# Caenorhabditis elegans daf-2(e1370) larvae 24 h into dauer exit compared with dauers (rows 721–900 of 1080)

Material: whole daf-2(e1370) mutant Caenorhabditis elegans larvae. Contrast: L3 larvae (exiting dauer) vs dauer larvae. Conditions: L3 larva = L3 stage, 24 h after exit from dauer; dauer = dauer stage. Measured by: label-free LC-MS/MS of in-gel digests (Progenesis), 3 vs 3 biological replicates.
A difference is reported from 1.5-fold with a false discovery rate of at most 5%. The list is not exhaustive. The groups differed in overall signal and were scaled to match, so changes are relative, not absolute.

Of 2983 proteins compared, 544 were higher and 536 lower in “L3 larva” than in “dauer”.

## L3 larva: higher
rpl-28, Large ribosomal subunit protein eL28 [Q21930]: 4×, 3/3 agree
rpl-26, Large ribosomal subunit protein uL24 [Q19869]: 4×, 3/3 agree
CELE_W04C9.4, Uncharacterized protein [Q9TZE4]: 4×, 3/3 agree
elpc-1, Elongator complex protein 1 [Q9N595]: 4×, 3/3 agree
rps-13, Small ribosomal subunit protein uS15 [P51404]: 4×, 3/3 agree
fkb-4, Peptidyl-prolyl cis-trans isomerase [Q23338]: 3.9×, 3/3 agree
dhod-1, Dihydroorotate dehydrogenase (quinone), mitochondrial [O01815]: 3.9×, 3/3 agree
rps-7, Small ribosomal subunit protein eS7 [Q23312]: 3.9×, 3/3 agree
CELE_T02B5.1, Carboxylic ester hydrolase [O01302]: 3.9×, 3/3 agree
aakg-2, AMP-Activated protein Kinase Gamma subunit [O02168]: 3.9×, 3/3 agree
CELE_R06C1.4, RRM domain-containing protein [O62337]: 3.9×, 3/3 agree
rbd-1, RBD (RNA binding domain) protein [Q9XU67]: 3.9×, 3/3 agree
B0495.7, Putative endoplasmic reticulum metallopeptidase 1-A [Q09216]: 3.9×, 3/3 agree
rps-22, Ribosomal Protein, Small subunit [O17218]: 3.9×, 3/3 agree
rpl-9, Large ribosomal subunit protein uL6 [Q95Y90]: 3.8×, 3/3 agree
fkb-3, Peptidyl-prolyl cis-trans isomerase [O16309]: 3.8×, 3/3 agree
rps-2, Small ribosomal subunit protein uS5 [P51403]: 3.8×, 3/3 agree
aman-2, Alpha-mannosidase [Q2PJ74]: 3.7×, 3/3 agree
C01B10.8, Methyltransferase domain-containing protein [Q17539]: 3.7×, 3/3 agree
CELE_K11B4.1, Ig-like domain-containing protein [G5ECC9]: 3.7×, 3/3 agree
dtmk-1, Thymidylate kinase [Q22018]: 3.7×, 3/3 agree
rpl-22, Large ribosomal subunit protein eL22 [P52819]: 3.7×, 3/3 agree
R12E2.11, Orotate phosphoribosyltransferase [O61790]: 3.6×, 3/3 agree
apy-1, Apyrase apy-1 [Q19202]: 3.6×, 3/3 agree
dpyd-1, Dihydropyrimidine dehydrogenase [NADP(+)] [Q18164]: 3.6×, 3/3 agree
T26C12.1, 2-hydroxyacyl-CoA lyase 2 [O61856]: 3.6×, 3/3 agree
haf-4, HAlF transporter (PGP related) [V6CLE7]: 3.6×, 3/3 agree
let-630, Small ribosomal subunit protein mS39 [Q9N584]: 3.6×, 3/3 agree
prx-3, PeRoXisome assembly factor [Q18028]: 3.6×, 3/3 agree
rpl-34, Ribosomal Protein, Large subunit [A3QMC5]: 3.5×, 3/3 agree
pcyt-1, Phosphocholine CYtidylylTransferase [Q3HKC4]: 3.5×, 3/3 agree
czw-1, Centromere/kinetochore protein zw10 homolog [Q19642]: 3.5×, 3/3 agree
ostb-1, Dolichyl-diphosphooligosaccharide--protein glycosyltransferase 48 kDa subunit [P45971]: 3.5×, 3/3 agree
rpl-10a, Large ribosomal subunit protein uL1 [Q9N4I4]: 3.5×, 3/3 agree
rpl-12, Large ribosomal subunit protein uL11 [P61866]: 3.5×, 3/3 agree
cysl-3, Cysteine synthase 3 [O01592]: 3.5×, 3/3 agree
CELE_F53F1.3, NADP-dependent oxidoreductase domain-containing protein [P91998]: 3.5×, 3/3 agree
sqd-1, Homologous to Drosophila SQD (Squid) protein [Q8MXR6]: 3.4×, 3/3 agree
mrp-4, Multidrug resistance-associated protein 1 [G5EFP3]: 3.4×, 3/3 agree
rpl-36, Large ribosomal subunit protein eL36 [P49181]: 3.4×, 3/3 agree
rps-25, Small ribosomal subunit protein eS25 [P52821]: 3.4×, 3/3 agree
F42H10.6, Putative esterase F42H10.6 [P34419]: 3.4×, 3/3 agree
larp-1, La-related protein 1 [D5MCN2]: 3.4×, 3/3 agree
vig-1, VIG (Drosophila Vasa Intronic Gene) ortholog [H2KYR1]: 3.4×, 3/3 agree
2O16, 2O16 [G5EC67]: 3.4×, 3/3 agree
elo-1, Long chain fatty acid elongase 1 [G5EEE5]: 3.4×, 3/3 agree
rpl-18, Large ribosomal subunit protein eL18 [O45946]: 3.3×, 3/3 agree
trap-3, TRanslocon-Associated Protein [Q95XS1]: 3.3×, 3/3 agree
CELE_K09E2.3, DUF1513 domain-containing protein [Q21392]: 3.2×, 3/3 agree
rps-9, Small ribosomal subunit protein uS4 [Q20228]: 3.2×, 3/3 agree
dct-18, DAF-16/FOXO Controlled, germline Tumor affecting [O62277]: 3.2×, 3/3 agree
CELE_K02D7.1, Purine nucleoside phosphorylase [U4PSA1]: 3.2×, 3/3 agree
fipr-21, FIP (Fungus-Induced Protein) Related [Q20277]: 3.2×, 3/3 agree
tomm-40, Mitochondrial import receptor subunit TOM40 homolog [Q18090]: 3.2×, 3/3 agree
K05C4.2, Protein jagunal homolog [Q9XUU9]: 3.1×, 3/3 agree
dpy-18, Prolyl 4-hydroxylase subunit alpha-1 [Q10576]: 3.1×, 3/3 agree
ads-1, Alkyldihydroxyacetonephosphate synthase [O45218]: 3.1×, 3/3 agree
cytb-5.2, YTochrome B [O01816]: 3.1×, 3/3 agree
trap-1, TRanslocon-Associated Protein [Q95XT5]: 3.1×, 3/3 agree
eef-1B.1, Probable elongation factor 1-beta/1-delta 1 [P34460]: 3.1×, 3/3 agree
rps-27, Small ribosomal subunit protein eS27 [Q9TXP0]: 3×, 3/3 agree
rpl-5, Large ribosomal subunit protein uL18 [P49405]: 3×, 3/3 agree
kars-1, Lysine--tRNA ligase [Q22099]: 3×, 3/3 agree
tnc-2, Troponin C, isoform 2 [Q09665]: 3×, 3/3 agree
phb-2, Mitochondrial prohibitin complex protein 2 [P50093]: 2.9×, 3/3 agree
mrps-10, Small ribosomal subunit protein uS10m [Q9XWV5]: 2.9×, 3/3 agree
C14B9.2, Probable protein disulfide-isomerase A4 [P34329]: 2.9×, 3/3 agree
phy-2, Prolyl 4-hydroxylase subunit alpha-2 [Q20065]: 2.9×, 3/3 agree
ugt-62, UDP-glucuronosyltransferase [Q21603]: 2.9×, 3/3 agree
rps-29, Ribosomal Protein, Small subunit [P90983]: 2.9×, 3/3 agree
CELE_R07H5.8, Adenosine kinase [Q93934]: 2.8×, 3/3 agree
sec-61, Yeast SEC homolog [O18239]: 2.8×, 3/3 agree
tomm-70, Mitochondrial import receptor subunit tomm-70 [Q02335]: 2.8×, 3/3 agree
CELE_Y32F6A.5, Retinoid-inducible serine carboxypeptidase [G5EDP0]: 2.8×, 3/3 agree
kcc-1, K+/Cl-Cotransporter [N1NV09]: 2.8×, 3/3 agree
mct-4, MonoCarboxylate Transporter family [H2L0E5]: 2.8×, 3/3 agree
nol-56, Nucleolar protein 56 [Q21276]: 2.8×, 3/3 agree
acs-14, Fatty Acid CoA Synthetase family [Q19339]: 2.8×, 3/3 agree
CELE_T22B11.4, Protein kinase domain-containing protein [H2KZW6]: 2.8×, 3/3 agree
lbp-4, Fatty acid-binding protein homolog 4 [Q23092]: 2.8×, 3/3 agree
rps-16, Small ribosomal subunit protein uS9 [Q22054]: 2.8×, 3/3 agree
rps-18, Ribosomal Protein, Small subunit [O18240]: 2.8×, 3/3 agree
ruvb-2, RuvB-like 2 [Q9GZH2]: 2.8×, 3/3 agree
acs-5, Fatty Acid CoA Synthetase family [Q9XWD1]: 2.7×, 3/3 agree
rpa-1, Probable replication factor A 73 kDa subunit [Q19537]: 2.7×, 3/3 agree
alh-13, Probable delta-1-pyrroline-5-carboxylate synthase [P54889]: 2.7×, 3/3 agree
cra-1, N-terminal acetyltransferase B complex subunit NAA25 homolog [Q21986]: 2.7×, 3/3 agree
F33H2.3, Acidic leucine-rich nuclear phosphoprotein 32-related protein 1 [O62220]: 2.7×, 3/3 agree
eif-3.H, Eukaryotic translation initiation factor 3 subunit H [O01974]: 2.7×, 3/3 agree
myo-1, Myosin-1 [P02567]: 2.7×, 3/3 agree

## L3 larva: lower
ppw-2, Piwi-like protein [Q9N585]: 3.4×, 3/3 agree
gly-8, Probable N-acetylgalactosaminyltransferase 8 [O45293]: 3.4×, 3/3 agree
hmg-11, HMG [G5EEL9]: 3.4×, 3/3 agree
ccct-1, Coiled-coil and C2 domain-containing protein 1-like [Q9U2M8]: 3.3×, 3/3 agree
C35D10.6, NADP-dependent oxidoreductase domain-containing protein [Q18483]: 3.3×, 3/3 agree
F58H1.3, Enolase-phosphatase E1 [Q21012]: 3.3×, 3/3 agree
F37H8.5, GILT-like protein F37H8.5 [O17861]: 3.3×, 3/3 agree
icl-1, Bifunctional glyoxylate cycle protein [Q10663]: 3.3×, 3/3 agree
alh-6, ALdehyde deHydrogenase [G5EC31]: 3.3×, 3/3 agree
ebp-1, Microtubule End Binding Protein [Q9GRZ1]: 3.3×, 3/3 agree
C41G7.9, TspO/MBR family protein [B3WFW9]: 3.3×, 3/3 agree
CELE_Y71H2AM.6, DNA/pantothenate metabolism flavoprotein C-terminal domain-containing protein [Q9BL36]: 3.2×, 3/3 agree
rskn-2, Putative ribosomal protein S6 kinase alpha-2 [Q18846]: 3.2×, 3/3 agree
tli-1, ToLlIp homolog [Q93565]: 3.2×, 3/3 agree
lec-4, Galectin [Q18625]: 3.2×, 3/3 agree
CELE_F09E10.7, DUF4440 domain-containing protein [A0A078BPG0]: 3.1×, 3/3 agree
spp-13, SaPosin-like Protein family [O17387]: 3.1×, 3/3 agree
C51E3.9, Methyltransf_11 domain-containing protein [Q8MQ99]: 3.1×, 3/3 agree
egl-4, cGMP-dependent protein kinase [U4PEQ9]: 3.1×, 3/3 agree
unc-18, Acetylcholine regulator unc-18 [P34815]: 3.1×, 3/3 agree
CELE_F37C4.6, Pyridine nucleotide-disulfide oxidoreductase domain-containing protein 2 [O61196]: 3.1×, 3/3 agree
acdh-12, Acyl CoA DeHydrogenase [Q19057]: 3.1×, 3/3 agree
unc-22, Uncharacterized protein [H2FLH2]: 3×, 3/3 agree
aqp-2, AQuaPorin or aquaglyceroporin related [Q7JMQ6]: 3×, 3/3 agree
CELE_ZK742.4, NADH:flavin oxidoreductase/NADH oxidase N-terminal domain-containing protein [Q23091]: 3×, 3/3 agree
CELE_T28A11.2, T20D4.11-like domain-containing protein [A5HU97]: 3×, 3/3 agree
aak-2, 5'-AMP-activated protein kinase catalytic subunit alpha-2 [Q95ZQ4]: 3×, 3/3 agree
kin-1, cAMP-dependent protein kinase catalytic subunit [P21137]: 3×, 3/3 agree
hxk-2, Phosphotransferase [Q9XU15]: 3×, 3/3 agree
gst-10, Glutathione S-transferase P 10 [Q9N4X8]: 3×, 3/3 agree
C06A6.4, Aminoacylase-1 [Q5WRS4]: 3×, 3/3 agree
gst-29, Glutathione S-Transferase [Q9NAB1]: 3×, 3/3 agree
itsn-1, ITSN (Intersectin) family [A0A0K3AS36]: 3×, 3/3 agree
unc-27, Troponin I 2 [Q9GYF1]: 3×, 3/3 agree
rhi-1, Probable rho GDP-dissociation inhibitor [Q20496]: 2.9×, 3/3 agree
ttr-17, TransThyretin-Related family domain [Q9XWL1]: 2.9×, 3/3 agree
ZK632.4, Probable mannose-6-phosphate isomerase [P34650]: 2.9×, 3/3 agree
CELE_F58B3.6, Interferon-related developmental regulator N-terminal domain-containing protein [Q20965]: 2.9×, 3/3 agree
CELE_T04A8.7, 1,4-alpha-glucan branching enzyme [Q22137]: 2.9×, 2/2 agree
ttr-24, TransThyretin-Related family domain [Q9XXR4]: 2.9×, 3/3 agree
hadb-1, Probable 3-ketoacyl-CoA thiolase [P34255]: 2.9×, 3/3 agree
msra-1, Methionine Sulfoxide Reductase A [O02089]: 2.9×, 3/3 agree
cap-1, F-actin-capping protein subunit alpha [P34685]: 2.9×, 3/3 agree
atic-1, 5-Aminoimidazole-4-carboxamide ribonucleotide formylTransferase/IMP Cyclohydrolase homolog [Q95QQ4]: 2.9×, 3/3 agree
gsy-1, Glycogen [starch] synthase [Q9U2D9]: 2.9×, 3/3 agree
prdh-1, Proline dehydrogenase 1, mitochondrial [O45228]: 2.8×, 3/3 agree
C14F11.6, dTDP-4-dehydrorhamnose 3,5-epimerase [Q17993]: 2.8×, 3/3 agree
pud-3, 5C820 [G5EEV5]: 2.8×, 3/3 agree
let-721, Electron transfer flavoprotein-ubiquinone oxidoreductase, mitochondrial [Q11190]: 2.8×, 3/3 agree
CELE_Y65B4A.8, Cytidyltransferase-like domain-containing protein [Q9BL56]: 2.8×, 3/3 agree
CELE_K07C5.2, NADP-dependent oxidoreductase domain-containing protein [Q21274]: 2.8×, 3/3 agree
asp-4, Aspartic protease 4 [Q21966]: 2.8×, 3/3 agree
asns-2, Asparagine synthetase [Q21463]: 2.8×, 3/3 agree
gst-20, Glutathione S-Transferase [G5EC71]: 2.8×, 3/3 agree
ctl-2, Peroxisomal catalase 1 [Q27487]: 2.8×, 3/3 agree
phip-1, Protein HIstidine Phosphatase [P90861]: 2.7×, 3/3 agree
unc-78, Actin-interacting protein 1 [Q11176]: 2.7×, 3/3 agree
gsk-3, Glycogen synthase kinase-3 [Q9U2Q9]: 2.7×, 3/3 agree
gst-39, Glutathione S-Transferase [Q9NAB0]: 2.7×, 3/3 agree
pptr-1, Serine/threonine-protein phosphatase 2A regulatory subunit pptr-1 [O18178]: 2.7×, 3/3 agree
dhs-12, DeHydrogenases, Short chain [G5EG13]: 2.7×, 3/3 agree
CELE_F38B6.4, Trifunctional purine biosynthetic protein adenosine-3 [Q20143]: 2.7×, 3/3 agree
CELE_Y47G6A.22, DeHydrogenases, Short chain [Q8MXS8]: 2.7×, 3/3 agree
CELE_Y69E1A.5, Phosphatidylethanolamine-binding protein [Q9XW37]: 2.7×, 3/3 agree
dpf-3, Dipeptidyl Peptidase Four (IV) family [H2KZK7]: 2.7×, 3/3 agree
alx-1, Apoptosis-linked gene 2-interacting protein X 1 [P34552]: 2.7×, 3/3 agree
oig-2, One IG domain [Q9XWM1]: 2.7×, 3/3 agree
C55A6.7, DeHydrogenases, Short chain [P90781]: 2.6×, 3/3 agree
mce-1, Methylmalonyl-CoA Epimerase [G5EEG4]: 2.6×, 3/3 agree
CELE_T03D8.6, Gamma-glutamyltransferase [Q9XTY7]: 2.6×, 3/3 agree
gpx-2, Glutathione peroxidase 2 [O62327]: 2.6×, 3/3 agree
pfn-2, Profilin-2 [Q20025]: 2.6×, 3/3 agree
C32F10.8, alanine transaminase [O01685]: 2.6×, 3/3 agree
abhd-11.2, ABHydrolase Domain containing homolog [O45707]: 2.6×, 3/3 agree
rde-12, DEAD-box ATP-dependent RNA helicase rde-12 [P90897]: 2.6×, 3/3 agree
tag-96, Galactokinase [O01969]: 2.6×, 3/3 agree
bag-1, BAG family molecular chaperone regulator 1 [O44739]: 2.5×, 3/3 agree
CELE_W01A11.1, Epoxide hydrolase [Q23068]: 2.5×, 3/3 agree
pgl-1, Guanyl-specific ribonuclease pgl-1 [Q9TZQ3]: 2.5×, 3/3 agree
F40A3.3, Phosphatidylethanolamine-binding protein homolog F40A3.3 [O16264]: 2.5×, 2/2 agree
B0272.3, Probable 3-hydroxyacyl-CoA dehydrogenase B0272.3 [P41938]: 2.5×, 3/3 agree
pptr-2, Protein Phosphatase 2A (Two A) Regulatory subunit [A9UJN4]: 2.5×, 3/3 agree
ZK550.6, Probable phytanoyl-CoA dioxygenase [O62515]: 2.5×, 3/3 agree
ttr-41, TransThyretin-Related family domain [Q86NH9]: 2.5×, 3/3 agree
acox-3, Acyl-coenzyme A oxidase acox-3 [Q20992]: 2.5×, 3/3 agree
F46H5.3, Probable arginine kinase F46H5.3 [Q10454]: 2.4×, 3/3 agree
dhs-15, DeHydrogenases, Short chain [Q9N5G1]: 2.4×, 3/3 agree
C25H3.7, GST_C_6 domain-containing protein [Q8MQC1]: 2.4×, 3/3 agree
pat-10, Paralysed Arrest at Two-fold [G5EF37]: 2.4×, 3/3 agree
C29F5.1, START domain-containing protein [Q18310]: 2.4×, 3/3 agree